== 5566668 Succinate--CoA ligase, Aedes aegypti ==

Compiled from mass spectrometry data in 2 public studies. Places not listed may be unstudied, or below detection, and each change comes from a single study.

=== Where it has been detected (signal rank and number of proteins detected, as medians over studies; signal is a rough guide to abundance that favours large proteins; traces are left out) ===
* embryo (Aedes aegypti with Wolbachia pipientis) | #490 of 1000 (1 study)
* testis (Aedes aegypti with Wolbachia pipientis) | #740 of 2400 (1 study)
* larva | #510 of 860 (1 study)